pdxp – Pyridoxal (pyridoxine, vitamin B6) phosphatase in Danio rerio

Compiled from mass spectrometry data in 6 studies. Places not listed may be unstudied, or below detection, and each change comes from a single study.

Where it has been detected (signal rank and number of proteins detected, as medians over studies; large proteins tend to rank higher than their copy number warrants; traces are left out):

embryo [no. 1500 of 7700 (1 study)]
PAC2 cells [no. 2300 of 6400 (1 study)]
ventricle [no. 3000 of 5000 (1 study)]
atrium [no. 3200 of 5300 (1 study)]
liver [no. 3300 of 5200 (1 study)]
larva [no. 3600 of 6000 (1 study)]

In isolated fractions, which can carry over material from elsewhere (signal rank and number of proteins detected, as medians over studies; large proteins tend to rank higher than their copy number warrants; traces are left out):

lens, cortex [no. 310 of 1600 (1 study)]
lens, nucleus [no. 340 of 1500 (1 study)]